**Collagen alpha-3(VI) chain (COL6A3), Homo sapiens [P12111] (entries 1 to 270 of 812)**

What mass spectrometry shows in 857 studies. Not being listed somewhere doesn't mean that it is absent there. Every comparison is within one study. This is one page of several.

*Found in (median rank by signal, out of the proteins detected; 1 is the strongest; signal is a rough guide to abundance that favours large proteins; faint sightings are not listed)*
pancreatic neuroendocrine neoplasm: rank 1 of 7000 (1 study)
cartilage chondrocytes: rank 1 of 3100 (1 study)
lentoid bodies: rank 2 of 8700 (1 study)
ovarian carcinoma: rank 2 of 4400 (1 study)
synovial membrane: rank 3 of 7000 (1 study)
myospheres: rank 2 of 2500 (1 study)
fibroblasts (Homo sapiens with Human betaherpesvirus 5): rank 5 of 6900 (1 study)
temporal artery: rank 4 of 4200 (1 study)
mammary gland: rank 2 of 950 (1 study)
craniopharyngioma: rank 4 of 3600 (1 study)
uterosacral ligament: rank 2 of 870 (1 study)
placental villi: rank 4 of 3200 (1 study)
placental villi (Homo sapiens with Zika virus): rank 4 of 3200 (1 study)
osteoblasts: rank 6 of 7100 (1 study)
midbrain organoids: rank 6 of 6300 (1 study)
outer annulus fibrosus: rank 3 of 1500 (1 study)
occipital artery: rank 5 of 4200 (1 study)
palmar fascia: rank 1 of 160 (1 study)
left atrial appendage: rank 4 of 2200 (1 study)
articular cartilage superficial zone: rank 1 of 120 (1 study)
annulus fibrosus: rank 1 of 100 (1 study)
mitral valve: rank 4 of 1900 (2 studies, 4 to 5)
breast: rank 5 of 2300 (6 studies, 2 to 560)
SGBS preadipocytes: rank 6 of 2600 (1 study)
Tig120 fibroblasts: rank 7 of 3500 (1 study)
dermis: rank 6 of 2300 (3 studies, 2 to 54)
HFFF-TERT fibroblasts: rank 10 of 6900 (2 studies, 6 to 15)
sural nerve: rank 4 of 920 (1 study)
breast lobules: rank 4 of 900 (1 study)
umbilical artery: rank 3 of 500 (1 study)
breast tumor: rank 8 of 3100 (8 studies, middle half 4 to 13)
kidney tubulointerstitium: rank 12 of 6800 (1 study)
HFFF2 cells: rank 12 of 6700 (1 study)
ileum: rank 9 of 3500 (1 study)
tumor: rank 12 of 6200 (1 study)
pancreatic tumor stroma: rank 7 of 1900 (1 study)
pancreatic tumor: rank 12 of 5100 (4 studies, 6 to 85)
HFFF-TERT fibroblasts (Homo sapiens with Human betaherpesvirus 5): rank 14 of 7000 (2 studies, 10 to 17)
skin dermal-epidermal junction: rank 5 of 920 (1 study)
tubulointerstitium: rank 6 of 1300 (1 study)
oral squamous cell carcinoma tissue: rank 7 of 1700 (1 study)
iris: rank 9 of 2800 (1 study)
Burkitt lymphoma tumor: rank 12 of 4900 (1 study)
pleura: rank 13 of 5500 (1 study)
HFF-1 cells (Homo sapiens with Human betaherpesvirus 5): rank 13 of 5100 (1 study)
ovarian tumor: rank 16 of 7300 (3 studies, 5 to 730)
HFF cells infected with parasites (Toxoplasma gondii with Homo sapiens): rank 12 of 4000 (1 study)
NP/inner annulus fibrosus: rank 6 of 990 (1 study)
HFFF-TERT fibroblasts (Homo sapiens with Vaccinia virus): rank 16 of 6900 (2 studies, 7 to 25)
inner annulus fibrosus: rank 6 of 970 (1 study)
Hs 578T cells: rank 14 of 5600 (2 studies, 9 to 20)
bone marrow-derived mesenchymal stromal cells: rank 5 of 650 (1 study)
HFFF-TERT fibroblasts (Homo sapiens with human cytomegalovirus): rank 15 of 5800 (1 study)
lung fibroblasts on scaffold: rank 4 of 390 (1 study)
fibroblasts (Homo sapiens with human cytomegalovirus): rank 17 of 6600 (1 study)
fibroblastic foci: rank 10 of 2000 (2 studies, 6 to 13)
thoracic aorta: rank 18 of 6800 (1 study)
metastatic tumor: rank 10 of 2100 (1 study)
TIG-3 cells: rank 18 of 6700 (1 study)
glomerulus: rank 9 of 1600 (6 studies, 1 to 25)
mesangial cells: rank 20 of 6800 (1 study)
thyroid gland: rank 16 of 4000 (3 studies, 5 to 64)
nasal mucosa: rank 12 of 2400 (2 studies, 5 to 20)
fibroblasts (Homo sapiens with Murine respirovirus): rank 23 of 7300 (1 study)
subcutaneous adipose tissue: rank 15 of 3100 (4 studies, 5 to 120)
peritoneum: rank 5 of 320 (1 study)
cartilage: rank 7 of 620 (1 study)
terminal ileum: rank 11 of 1500 (1 study)
carotid atherosclerotic plaque: rank 16 of 3000 (2 studies, 16 to 17)
aortic valve: rank 19 of 3800 (1 study)
HFFF2 cells (Homo sapiens with Human betaherpesvirus 5): rank 26 of 6800 (1 study)
visceral adipose tissue: rank 15 of 2300 (3 studies, 6 to 270)
gastric tumor stroma: rank 13 of 1500 (1 study)
medulloblastoma: rank 29 of 7700 (2 studies, 18 to 40)
coronary artery: rank 10 of 880 (1 study)
urinary bladder: rank 23 of 4600 (1 study)
muscle-tendon tissue: rank 19 of 3000 (1 study)
arterial media: rank 9 of 670 (1 study)
1BR3-hTERT cells: rank 30 of 7400 (1 study)
colon mucosa: rank 23 of 3700 (4 studies, 10 to 34)
proximal colon: rank 15 of 1600 (1 study)
melanoma: rank 30 of 6100 (2 studies, 8 to 52)
paraganglioma: rank 23 of 3500 (1 study)
alveoli: rank 15 of 1400 (1 study)
skin: rank 17 of 1800 (15 studies, middle half 6 to 19)
mature scar: rank 16 of 1400 (1 study)
distal colon: rank 17 of 1600 (1 study)
lung tumor: rank 32 of 4700 (5 studies, 14 to 96)
articular cartilage: rank 12 of 630 (3 studies, 8 to 130)
colon submucosa/wall: rank 27 of 3000 (1 study)
medulloblastoma tumor: rank 45 of 8300 (1 study)
osteosarcoma cells: rank 42 of 7100 (1 study)
1321N1 cells: rank 53 of 11000 (1 study)
bone marrow mesenchymal stem cells: rank 33 of 4000 (3 studies, 4 to 750)
metastatic pancreatic ductal adenocarcinoma tumor: rank 44 of 7000 (1 study)
NCH82 cells: rank 27 of 2600 (1 study)
left atrium: rank 39 of 5300 (1 study)
amnion: rank 25 of 2100 (1 study)
lung: rank 29 of 2600 (11 studies, middle half 12 to 73)
peripheral nerve: rank 12 of 450 (1 study)
MRC-5 cells: rank 34 of 3500 (3 studies, 4 to 87)
articular cartilage middle zone: rank 6 of 110 (1 study)
oral squamous cell carcinoma: rank 39 of 4600 (1 study)
MRC-5 cells (Homo sapiens with Simian adenovirus Y25 with Severe acute respiratory syndrome coronavirus 2): rank 45 of 5900 (1 study)
adrenal medulla: rank 29 of 2400 (1 study)
bone marrow stromal stem cells: rank 36 of 3700 (1 study)
ovary: rank 36 of 3600 (2 studies, 20 to 52)
gingiva: rank 23 of 1400 (1 study)
appendix: rank 28 of 2000 (1 study)
pancreatic islets: rank 43 of 4700 (3 studies, 22 to 320)
nucleus pulposus: rank 14 of 450 (2 studies, 7 to 20)
heart: rank 35 of 2800 (5 studies, 17 to 140)
iPSC-derived cardioids: rank 47 of 4600 (1 study)
BJ-5ta cells: rank 58 of 6400 (1 study)
thyroid: rank 32 of 1900 (3 studies, 12 to 91)
abdominal aorta: rank 18 of 600 (1 study)
kidney tubules: rank 53 of 5000 (1 study)
colon: rank 40 of 2700 (11 studies, middle half 16 to 74)
melanoma tumor: rank 40 of 2700 (1 study)
brown adipocytes: rank 43 of 3100 (1 study)
pancreatic tumor epithelium: rank 44 of 3200 (1 study)
articular cartilage deep zone: rank 8 of 99 (1 study)
prostate: rank 41 of 2500 (4 studies, 5 to 570)
carotid artery: rank 28 of 1200 (2 studies, 9 to 48)
lung alveoli: rank 35 of 1700 (1 study)
epithelium overlying fibroblastic foci: rank 43 of 2500 (1 study)
giant cell tumor of bone cells: rank 72 of 7000 (1 study)
articular chondrocytes: rank 55 of 4000 (2 studies, 17 to 93)
intracranial artery: rank 18 of 420 (1 study)
spleen: rank 50 of 3200 (1 study)
glomeruli: rank 30 of 1200 (4 studies, 10 to 50)
anus: rank 46 of 2600 (1 study)
gastric tumor tissue immune cells: rank 37 of 1600 (1 study)
3D bone model: rank 53 of 3300 (1 study)
right atrium: rank 67 of 5200 (2 studies, 59 to 75)
H4 cells: rank 67 of 5100 (1 study)
trigeminal ganglion: rank 48 of 2300 (1 study)
lymph node perfusate: rank 39 of 1500 (1 study)
C-28/I2 cells: rank 64 of 3800 (1 study)
dental pulp stem cells: rank 70 of 4400 (1 study)
esophagus: rank 62 of 3400 (5 studies, 40 to 570)
vestibular schwannoma: rank 25 of 530 (1 study)
HCA2 fibroblasts: rank 48 of 2000 (1 study)
right atrial appendage: rank 68 of 3900 (1 study)
foreskin fibroblasts: rank 60 of 3000 (3 studies, 8 to 300)
adrenal gland: rank 88 of 6300 (3 studies, 8 to 110)
chorionic villi: rank 31 of 770 (1 study)
WI-38 cells: rank 57 of 2500 (1 study)
pancreas: rank 68 of 3600 (6 studies, 39 to 600)
lung adenocarcinoma: rank 80 of 4800 (2 studies, 73 to 88)
femoral artery: rank 75 of 3600 (1 study)
liver sinusoidal endothelial cells: rank 100 of 6800 (1 study)
cultured adipocytes: rank 100 of 6000 (1 study)
ascending colon: rank 62 of 2300 (1 study)
tumor pericytes: rank 98 of 5600 (1 study)
lymph node: rank 60 of 2000 (1 study)
tonsil: rank 82 of 3600 (2 studies, 81 to 82)
meningioma: rank 45 of 1100 (3 studies, 8 to 120)
liver metastasis: rank 120 of 7000 (1 study)
olfactory mucosa: rank 81 of 3300 (1 study)
SF188 cells: rank 75 of 2800 (1 study)
colorectal tumor: rank 92 of 4000 (5 studies, 13 to 120)
trophectoderm stem cells: rank 80 of 3000 (1 study)
kidney tubular epithelial cells: rank 140 of 9200 (1 study)
myocardium: rank 78 of 2800 (1 study)
valve interstitial cells: rank 130 of 7600 (1 study)
duodenum: rank 54 of 1300 (2 studies)
synovial fibroblasts: rank 70 of 2200 (3 studies, 23 to 240)
HFE145 cells: rank 74 of 2400 (1 study)
embryoid bodies: rank 100 of 4700 (1 study)
ileal surface epithelium: rank 50 of 1100 (1 study)
adipocytes: rank 96 of 3700 (2 studies, 18 to 170)
kidney cortex: rank 88 of 3100 (3 studies, 21 to 2100)
rectal cancer: rank 100 of 4000 (1 study)
placenta barrier model: rank 140 of 7000 (1 study)
interventricular septum: rank 120 of 5400 (1 study)
cerebral arteries: rank 34 of 430 (1 study)
small airway: rank 87 of 2600 (1 study)
outer foreskin: rank 42 of 600 (1 study)
seminal vesicle: rank 74 of 1800 (1 study)
head and neck squamous cell carcinoma tumor: rank 170 of 9200 (1 study)
infrarenal aorta: rank 86 of 2300 (1 study)
hippocampal graft (Homo sapiens with Mus musculus): rank 160 of 7600 (1 study)
transplanted colon organoids: rank 120 of 4700 (1 study)
SNU-423 cells: rank 150 of 6600 (1 study)
left ventricle: rank 130 of 5000 (5 studies, 27 to 340)
colorectal adenoma: rank 140 of 5200 (2 studies, 130 to 140)
heart left ventricle: rank 110 of 3100 (5 studies, 24 to 290)
liver spheroids: rank 150 of 5900 (1 study)
iPSC-derived skeletal muscle cells: rank 68 of 1200 (1 study)
HFF-1 cells (Homo sapiens with Monkeypox virus): rank 110 of 3000 (1 study)
cytotrophoblast progenitor cells: rank 110 of 2900 (1 study)
U-87 MG cells: rank 150 of 5200 (4 studies, 130 to 590)
inner foreskin: rank 51 of 580 (1 study)
fibroblasts: rank 160 of 5700 (6 studies, 4 to 520)
amniotic fluid: rank 90 of 1700 (2 studies, 51 to 130)
meninges: rank 120 of 2800 (2 studies, 16 to 210)
alveolar type 2 epithelial cells: rank 120 of 2600 (1 study)
tooth dentine: rank 25 of 120 (1 study)
kidney: rank 120 of 2700 (10 studies, middle half 29 to 440)
skull bone marrow: rank 160 of 4300 (1 study)
coronary artery smooth muscle cells: rank 150 of 3600 (2 studies, 91 to 210)
kidney stone: rank 51 of 400 (1 study)
BJ fibroblasts: rank 130 of 2500 (1 study)
WPMY-1 cells: rank 140 of 3100 (1 study)
intervertebral disc: rank 27 of 110 (1 study)
gingival fibroblasts (Homo sapiens with Human alphaherpesvirus 1): rank 190 of 5200 (1 study)
dental pulp: rank 77 of 870 (1 study)
skull: rank 170 of 4200 (2 studies, 93 to 250)
mesenchymal stem cells: rank 190 of 4800 (4 studies, 7 to 330)
dermal fibroblasts: rank 200 of 5300 (10 studies, middle half 170 to 330)
GAMG cells: rank 230 of 7000 (2 studies, 200 to 270)
skeletal muscle myotubes: rank 160 of 3400 (2 studies, 13 to 320)
honeycomb cyst airway: rank 170 of 3500 (1 study)
intestine: rank 140 of 2400 (2 studies, 17 to 260)
adipose-derived mesenchymal stromal cells: rank 22 of 57 (1 study)
meibomian gland carcinoma cells: rank 180 of 3800 (1 study)
vertebral bone: rank 57 of 360 (1 study)
wound fluid: rank 84 of 750 (1 study)
type 1 skeletal muscle fibers: rank 140 of 1900 (1 study)
bone marrow mesenchymal progenitor cells: rank 190 of 3500 (1 study)
type 2 skeletal muscle fibers: rank 140 of 1900 (1 study)
blood: rank 100 of 950 (1 study)
teratoma: rank 200 of 3400 (1 study)
Ewing sarcoma xenograft tumors (Homo sapiens with Mus musculus): rank 270 of 5600 (1 study)
skeletal muscle fibers: rank 170 of 2200 (7 studies, 62 to 1000)
SCC13 cells: rank 250 of 4400 (1 study)
bone marrow mesenchymal stromal cells: rank 270 of 4800 (2 studies, 69 to 470)
glioblastoma: rank 200 of 2700 (6 studies, 38 to 1100)
skeletal muscle: rank 180 of 2100 (17 studies, middle half 120 to 260)
epidermis of skin equivalent: rank 240 of 3700 (1 study)
epidermis: rank 180 of 1900 (3 studies, 47 to 760)
skin fibroblasts: rank 280 of 3900 (10 studies, middle half 120 to 320)
pheochromocytoma cells: rank 270 of 3600 (1 study)
adipose-derived stem cells: rank 260 of 3100 (1 study)
vertebra: rank 350 of 5700 (1 study)
jejunal mucosa: rank 370 of 6400 (1 study)
IMR-90 cells: rank 410 of 7500 (1 study)
sonicate fluid: rank 200 of 1900 (2 studies, 18 to 390)
bile: rank 220 of 2000 (2 studies, 160 to 280)
bile duct: rank 260 of 2800 (2 studies, 37 to 480)
AC16 cells (Homo sapiens with Severe acute respiratory syndrome coronavirus 2): rank 330 of 4400 (1 study)
follicular fluid: rank 160 of 980 (1 study)
brain capillary: rank 100 of 390 (1 study)
hTERT-BJ-5ta fibroblasts: rank 260 of 2300 (1 study)
glioblastoma tumor: rank 310 of 3100 (1 study)
bone marrow stromal cells: rank 290 of 2800 (2 studies, 81 to 500)
liver: rank 380 of 4700 (21 studies, middle half 78 to 470)
left ventricle myocardium: rank 290 of 2700 (3 studies, 29 to 480)
spinal cord: rank 160 of 820 (1 study)
Hs68 cells: rank 190 of 1200 (1 study)
olfactory neuroepithelial cells: rank 310 of 2900 (1 study)
olfactory bulb: rank 310 of 3000 (2 studies, 210 to 420)
medulla-derived Silk-Ovarioids: rank 140 of 580 (1 study)
vertebra bone marrow: rank 430 of 5400 (1 study)
pelvis bone marrow: rank 450 of 5500 (1 study)
aortic smooth muscle cells: rank 440 of 5300 (1 study)
stem cell-derived cardiomyocyte aggregates: rank 390 of 4000 (1 study)
colon goblet cells: rank 510 of 6800 (1 study)
cardiac microtissue: rank 360 of 3300 (1 study)
vertebral bone marrow: rank 170 of 760 (1 study)
cortex-derived Silk-Ovarioids: rank 150 of 580 (1 study)
cerebellum: rank 390 of 3700 (3 studies, 180 to 1200)
HFF-1 cells: rank 450 of 4700 (4 studies, 13 to 840)
pelvis: rank 480 of 5400 (1 study)
kidney organoids: rank 410 of 3800 (2 studies, 330 to 500)
small intestine epithelium: rank 200 of 890 (1 study)
premotor cortex: rank 410 of 3700 (1 study)
high-grade glioma: rank 460 of 4600 (1 study)
soleus muscle: rank 460 of 4700 (2 studies, 170 to 760)